Title: FLRT3 (Leucine-rich repeat transmembrane protein FLRT3) in Homo sapiens [Q9NZU0]

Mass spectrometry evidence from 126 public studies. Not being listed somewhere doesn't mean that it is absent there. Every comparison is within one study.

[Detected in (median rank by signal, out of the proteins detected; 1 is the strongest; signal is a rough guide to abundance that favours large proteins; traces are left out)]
• iPSC-derived midbrain progenitor cells | rank 63 of 6700 (1 study)
• brain organoids (Homo sapiens with Oropouche virus) | rank 320 of 5200 (1 study)
• A375R cells | rank 620 of 5600 (1 study)
• hESC-derived organoids | rank 1100 of 7200 (1 study)
• N/TERT-1 keratinocytes | rank 1300 of 6900 (1 study)
• retinal pigment epithelium | rank 1500 of 7100 (1 study)
• induced hepatocytes | rank 1500 of 5900 (1 study)
• kidney organoids | rank 1200 of 3800 (2 studies, 890 to 1500)
• iPSC-derived retinal pigment epithelium | rank 1900 of 7600 (1 study)
• urothelial cells | rank 1900 of 7500 (1 study)
• pancreatic duct-like organoids | rank 1500 of 4200 (1 study)
• urothelial cells (Homo sapiens with BK polyomavirus) | rank 2000 of 7500 (1 study)
• choroid plexus organoids | rank 1900 of 6300 (1 study)
• BT-549 cells | rank 2100 of 7500 (1 study)
• hepatic progenitor cells | rank 1400 of 3400 (1 study)
• K029A cells | rank 1900 of 6300 (1 study)
• renal proximal tubular epithelial cells | rank 2100 of 7500 (1 study)
• Huh7 cells | rank 2200 of 7900 (6 studies, 1600 to 3300)
• hepatocyte-like cells | rank 1400 of 3300 (1 study)
• proximal tubular epithelial cells | rank 2000 of 6400 (1 study)
• renal proximal tubular epithelial cells (Homo sapiens with BK polyomavirus) | rank 2300 of 7500 (1 study)
• urine | rank 1400 of 2200 (3 studies, 980 to 1700)
• WM239A cells | rank 2500 of 7200 (1 study)
• Huh7 cells (Homo sapiens with SARS coronavirus) | rank 2500 of 6500 (1 study)
• kidney | rank 2300 of 5400 (2 studies, 2000 to 2600)
• A549-hACE2 cells | rank 2600 of 6700 (1 study)
• A549-hACE2 cells (Homo sapiens with Severe acute respiratory syndrome coronavirus 2) | rank 2600 of 6700 (1 study)
• stem cell-derived islets | rank 2300 of 4700 (1 study)
• KYSE-270 cells | rank 3200 of 8300 (1 study)
• bile duct | rank 2400 of 4600 (1 study)
• Huh7 cells (Homo sapiens with MERS coronavirus) | rank 2900 of 6900 (1 study)
• N/TERT keratinocytes | rank 2500 of 4700 (1 study)
• A375 cells | rank 3000 of 7100 (4 studies, 1300 to 4100)
• anterior lens capsule | rank 2700 of 5500 (1 study)
• MCF10A cells | rank 3200 of 7400 (3 studies, 1800 to 5800)
• embryoid bodies | rank 2600 of 4700 (1 study)
• Huh7 cells (Homo sapiens with Severe acute respiratory syndrome coronavirus 2) | rank 3300 of 7600 (1 study)
• kidney cortex | rank 3100 of 6200 (1 study)
• kidney tubulointerstitium | rank 3300 of 6800 (1 study)
• cerebral organoids | rank 3400 of 7200 (4 studies, 3000 to 3600)
• keratinocytes | rank 2600 of 4000 (1 study)
• organotypic epidermis | rank 3500 of 6700 (1 study)
• MelJuSo cells | rank 3600 of 6700 (1 study)
• AGS cells | rank 3600 of 6400 (2 studies, 3500 to 3700)
• A549 cells | rank 3900 of 7300 (9 studies, middle half 3200 to 4500)
• AsPC-1 cells | rank 3700 of 6700 (1 study)
• midbrain organoids | rank 3600 of 6300 (1 study)
• skin organoid epidermis | rank 3900 of 7100 (1 study)
• A549 cells (Homo sapiens with Influenza A virus) | rank 4500 of 8800 (2 studies, 3200 to 5800)
• lentoid bodies | rank 4500 of 8700 (1 study)
• A549 cells (Homo sapiens with Simian adenovirus Y25 with Severe acute respiratory syndrome coronavirus 2) | rank 4000 of 6400 (1 study)
• 293T cells | rank 4300 of 7600 (1 study)
• 293T cells (Homo sapiens with Severe acute respiratory syndrome coronavirus 2) | rank 4400 of 7600 (1 study)
• foreskin fibroblasts | rank 4800 of 8800 (1 study)
• jejunal mucosa | rank 4100 of 6400 (1 study)
• Hep3B2.1-7 cells | rank 4200 of 6600 (1 study)
• cortical organoids | rank 4000 of 6100 (1 study)
• HCT116 cells | rank 4900 of 9000 (1 study)
• prefrontal cortex | rank 4800 of 8500 (1 study)
• iPSC-derived cardiomyocytes | rank 4900 of 8800 (2 studies, 3200 to 6500)
• SK-MEL-147 cells | rank 4800 of 8000 (1 study)
• SH-SY5Y cells | rank 5300 of 9400 (1 study)
• iPSC-derived neural cells | rank 5000 of 8300 (1 study)
• MD55A3 cells | rank 4900 of 7700 (1 study)
• SK-N-BE(2) cells | rank 4900 of 7600 (1 study)
• cultured breast cell line | rank 4800 of 6900 (1 study)
• melanoma cells | rank 5100 of 7400 (1 study)
• embryonic stem cells | rank 5800 of 9300 (2 studies, 5400 to 6200)
• prostate cancer cells | rank 6300 of 9600 (1 study)
• LS180 cells | rank 7100 of 11000 (1 study)
• 1321N1 cells | rank 7300 of 11000 (1 study)

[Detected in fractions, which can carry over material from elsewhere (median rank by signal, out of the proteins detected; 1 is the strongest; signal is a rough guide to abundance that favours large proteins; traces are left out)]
• N/TERT keratinocytes, cell surface | rank 58 of 2800 (1 study)
• L363 cells, cell surface | rank 64 of 3000 (1 study)
• HaCaT cells, cell surface | rank 61 of 1100 (1 study)
• N/TERT keratinocytes, culture medium | rank 110 of 740 (1 study)
• myeloma cell lines, cell surface | rank 120 of 850 (1 study)
• T128 cells, cell surface | rank 240 of 2800 (1 study)
• kidney organoids, cell surface | rank 93 of 350 (1 study)
• BV-173 cells, cell surface | rank 320 of 2500 (1 study)
• pancreatic stellate cells, cell surface | rank 270 of 1800 (1 study)
• HBEC34-KT cells, culture medium | rank 600 of 5000 (1 study)
• AsPC-1 cells, culture medium | rank 370 of 1300 (1 study)
• keratinocytes, culture medium | rank 420 of 1600 (1 study)
• HF-TERT fibroblasts, cell surface (Homo sapiens with human cytomegalovirus) | rank 430 of 1700 (1 study)
• PANC-1 cells, cell surface | rank 430 of 1400 (1 study)
• pancreatic cancer cell lines, cell surface | rank 740 of 3600 (1 study)
• SH-SY5Y cells, cell surface | rank 640 of 2300 (1 study)
• neuroblastoma xenograft, plasma membrane | rank 920 of 4300 (1 study)
• NB-EBC1 cells, plasma membrane | rank 1100 of 5000 (1 study)
• colorectal cancer organoids, culture medium | rank 970 of 3700 (1 study)

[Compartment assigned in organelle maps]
• plasma membrane | iNeurons

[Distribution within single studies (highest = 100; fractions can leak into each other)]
• liver cancer cell lines 100, endometrium cancer cell lines 49, biliary tract cancer cell lines 41, upper aerodigestive tract cancer cell lines 39, down to haematopoietic and lymphoid cancer cell lines 9
• CAL-51 cells 100, HCC1143 cells 28, MCF7 cells 27, SUM149PT cells 21, down to T47D cells 12
• SUM185PE cells 100, HCC1937 cells 19, MDA-MB-468 cells 18, BT-549 cells 17, down to HCC2157 cells 10
• embryoid bodies 100, foreskin fibroblasts 40, embryonic stem cells 36
• embryoid bodies 100, foreskin fibroblasts 46, embryonic stem cells 40
• BV-173 cells cell surface 100, REH cells cell surface 8, SUP-B15 cells cell surface 3
• KYSE-270 cells 100, SU.86.86 cells 7, COR-L24 cells 1
• Huh7 cells 100, HuH-6 cells 46, Hep3B cells 34, SNU-182 cells 26, down to HLF cells 2
• Huh7 cells 100, Huh-6 cells 46, Hep3B cells 34, SNU-182 cells 26, down to HLF cells 2
• NCI-H1437 cells culture medium 100, NCI-H23 cells culture medium 19

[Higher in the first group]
• CR-1-31-B (10 nM, 36 h) vs DMSO [human A375 melanoma cells]: 2.3× (n=4)
• BRAF-inhibitor-resistant A375R vs parental A375, both DMSO-treated [BRAF-inhibitor-resistant human A375R melanoma cells selected with PLX4032 vs human A375 melanoma cells]: 2.3× (n=4)
• IFN-beta deltaS13 10x vs mock [human A549 lung epithelial cells carrying an ISG15-promoter Renilla reporter (AIR cells)]: 1.8× (n=3)
• ancestral SARS-CoV-2 (3 days) vs UV-inactivated ancestral virus [human Calu-3 lung adenocarcinoma cells]: 1.4× (n=3)
• ancestral SARS-CoV-2 (3 days) vs not infected [human Calu-3 lung adenocarcinoma cells]: 1.3× (n=3)
• cortical organoids (IDMA medium) vs undifferentiated iPSCs [10-week cortical organoids differentiated from human induced pluripotent stem cells vs human induced pluripotent stem cells (UCLiOO017-A-1 line)]: quantified only in IDMA organoid (n=3)
• embryoid body differentiation vs undifferentiated stem cells [embryoid bodies differentiated from human H9 embryonic stem cells vs human H9 embryonic stem cells]: 2.6× (n=3)
• embryoid body differentiation vs undifferentiated stem cells [embryoid bodies differentiated from human HS980 embryonic stem cells vs human HS980 embryonic stem cells]: 2.4× (n=3)
• 5 µM FRB44 vs untreated [patient-derived GNS166 glioma stem cells cultured as adherent neural stem cell cultures]: quantified only in FRB44 (n=4)
• 5 µM FRB56 vs untreated [patient-derived GNS166 glioma stem cells cultured as adherent neural stem cell cultures]: quantified only in FRB56 (n=4)
• chronic heat stress 39 °C for 1 day vs 37 °C, Hsp90α knockout [human HEK293T cells]: 1.6× (n=3)
• HNF4A DNA-binding domain deletion vs wild type, at day 9 [hepatic progenitor cells (day 9 of differentiation) derived from human embryonic stem cells]: 1.9× (n=4)
• HNF4A DNA-binding domain deletion vs wild type, at day 16 [immature hepatocytes (day 16 of differentiation) derived from human embryonic stem cells]: 1.7× (n=4)
• Inflachromene (5 days) vs untreated [proliferative early-passage human IMR90 lung fibroblasts]: 2.3× (n=3)
• serum starvation (0.01% FBS, 1 day) vs complete medium [proliferative early-passage human IMR90 lung fibroblasts]: 1.7× (n=3)
• day 1 vs day 0 of neuronal differentiation [H9 human embryonic stem cells differentiating into induced neurons by NGN2 induction]: 3.5× (n=2)
• day 2 vs day 0 of neuronal differentiation [H9 human embryonic stem cells differentiating into induced neurons by NGN2 induction]: 1.5× (n=2)
• day 4 vs day 0 of neuronal differentiation [H9 human embryonic stem cells differentiating into induced neurons by NGN2 induction]: 2.1× (n=2)
• day 6 vs day 0 of neuronal differentiation [H9 human embryonic stem cells differentiating into induced neurons by NGN2 induction]: 1.7× (n=2); this study has 3 more such comparisons
• day 17 of differentiation vs day 0 [human induced pluripotent stem cells differentiated into keratinocytes in culture]: 3.8× (n=5)
• passage 0 vs day 17 of differentiation [human induced pluripotent stem cells differentiated into keratinocytes in culture]: 2.1× (n=5)
• day 7 of neuronal differentiation vs undifferentiated iPSCs [human KOLF2.1J iPSCs differentiated into neurons in culture]: quantified only in day 7 (n=5)
• day 10 of neuronal differentiation vs undifferentiated iPSCs [human KOLF2.1J iPSCs differentiated into neurons in culture]: quantified only in day 10 (n=5)
• day 21 of neuronal differentiation vs undifferentiated iPSCs [human KOLF2.1J iPSCs differentiated into neurons in culture]: quantified only in day 21 (n=5)
• day 28 of neuronal differentiation vs undifferentiated iPSCs [human KOLF2.1J iPSCs differentiated into neurons in culture]: quantified only in day 28 (n=5)
• day 4 of differentiation vs day 0 iPSCs [human Ff-I01 iPSCs differentiated into hepatocyte-like cells in 2D culture]: 2.5× (n=2)
• day 7 of differentiation vs day 0 iPSCs [human Ff-I01 iPSCs differentiated into hepatocyte-like cells in 2D culture]: 3.4× (n=3)
• day 9 of differentiation vs day 0 iPSCs [human Ff-I01 iPSCs differentiated into hepatocyte-like cells in 2D culture]: 11× (n=3)
• day 11 of differentiation vs day 0 iPSCs [human Ff-I01 iPSCs differentiated into hepatocyte-like cells in 2D culture]: 13× (n=3); this study has 3 more such comparisons
• chronic BRAF-inhibitor resistant vs parental, both DMSO-treated [human K029A melanoma cells]: 9.3× (n=3)
• day 18 vs day 14 of differentiation [iPSC-derived human kidney organoids, cellular fraction]: 5× (n=3)
• FGF2 (24 h) vs control [human MCF-7 breast cancer cells]: quantified only in FGF2 24 h (n=3)
• FGF4 (24 h) vs control [human MCF-7 breast cancer cells]: quantified only in FGF4 24 h (n=3)
• day 3 vs day 0 of neuronal induction, 2D culture [human ReNcell neural stem cells differentiated into neurons]: 2.5× (n=2)
• day 8 vs day 0 of neuronal induction, 2D culture [human ReNcell neural stem cells differentiated into neurons]: 2.1× (n=2)
• day 18 vs day 0 of neuronal induction, 2D culture [human ReNcell neural stem cells differentiated into neurons]: 1.4× (n=2)
• day 3 vs day 0 of neuronal induction, 3D culture [human ReNcell neural stem cells differentiated into neurons]: 1.7× (n=2)
• KSFM vs MEM culture medium in RWPE-1 cells [human RWPE-1 benign prostate epithelial cells]: 2× (n=3)

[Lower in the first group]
• 22Rv1 prostate cancer cells vs benign RWPE-1 cells, both in MEM [human 22Rv1 prostate cancer cells vs human RWPE-1 benign prostate epithelial cells]: 4× (n=3)
• BRAF inhibitor-resistant vs sensitive A375 cells [human A375 melanoma cells]: 7.6× (n=3)
• term vs second trimester gestation [extracellular vesicles isolated from human amniotic fluid]: 3.2× (n=6)
• prototypic OROV BeAn infection vs mock [brain organoids derived from human induced pluripotent stem cells]: 1.6× (n=3)
• novel reassortant OROV infection vs mock [brain organoids derived from human induced pluripotent stem cells]: 1.9× (n=3)
• SARS-CoV-2 infection vs mock, both vehicle-treated [primary normal human bronchial epithelial cells (NHBE) grown in culture]: 2.4× (n=6)
• TGFB1 (10 ng/mL, 48 h) vs untreated [human HCCLM3 hepatocellular carcinoma cells]: 1.8× (n=3)
• COX6B1 knockout vs wild type [human HEK293 cells]: quantified only in Wild type (n=3)
• hypoxia (1% O2, 1 week) vs normoxia (21% O2) [human HEK293 wild-type cells]: 2× (n=3)
• doxycycline-induced SPG7 E409Q vs uninduced (DMSO) [human HEK cells with inducible His-tagged SPG7]: 2.4× (n=5)
• vaccinia virus infection (18 h) vs mock [human HFFF-TERT fibroblasts, cell-surface glycoprotein enrichment]: 1.9× (n=2)
• MERS-CoV infection (24 h) vs mock [human Huh7 hepatoma cells]: 1.5× (n=3)
• iPSC 201B7 vs parental dermal fibroblasts [human induced pluripotent stem cells 201B7 vs human dermal fibroblasts HDF1388 in culture]: 2.9× (n=3)
• day 60 vs day 5 of maturation, wild type [human iPSC-derived cardiomyocytes]: 8× (n=3)
• hypoxia (1% O2, 48 h) vs normoxia at day 20 [iPSC-derived kidney organoids at day 20 of differentiation]: 1.9× (n=4)
• day 34 vs day 22 of differentiation [kidney organoids differentiated from human induced pluripotent stem cells]: 2.8× (n=3)
• hepatocellular carcinoma vs intrahepatic cholangiocarcinoma on normal liver [fresh-frozen tumour tissue from patients with liver or bile duct cancers]: 3.5× (n=6)
• lung tumor vs normal tumor-adjacent tissue [lung tissue of non-small cell lung cancer patients]: 1.7× (n=25)
• squamous cell carcinoma vs adenocarcinoma [early-stage non-small cell lung cancer tumours]: 1.4× (n=32)
• PC3 prostate cancer cells vs benign RWPE-1 cells, both in MEM [human PC3 prostate cancer cells vs human RWPE-1 benign prostate epithelial cells]: quantified only in RWPE-1 MEM (n=3)
• 12 h after enzymatic dissociation vs undissociated monolayer [human induced pluripotent stem cell-derived retinal pigment epithelium monolayers]: 1.8× (n=3)
• 48 h after enzymatic dissociation vs undissociated monolayer [human induced pluripotent stem cell-derived retinal pigment epithelium monolayers]: 2.3× (n=3)
• 2% DMSO vs N2B27 medium without DMSO [human naive pluripotent stem cells differentiated in 2D culture toward trophectoderm]: 1.6×

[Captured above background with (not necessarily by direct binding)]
• anti-PD-L1 proximity biotinylation pull-down vs IgG1 isotype control [streptavidin pull-downs of surface proximity-biotinylated proteins from human BLM melanoma cells]: quantified only in anti-PD-L1 (n=3)
• StcE E447D pull-down vs unenriched lysate [StcE E447D mucin pull-downs from human Capan-2 pancreatic cancer cell lysate vs human Capan-2 pancreatic cancer cell lysate]: 770× (n=3)
• Kir2.1 wild-type BioID vs transmembrane control BioID [BirA*-FLAG bait BioID streptavidin pull-downs from human Flp-In T-REx 293 cells]: quantified only in Kir2.1 WT (n=3)
• surface-biotinylated capture vs control capture, hypoxia [streptavidin pull-downs from patient-derived glioblastoma culture U3017MG]: 5.7× (n=3)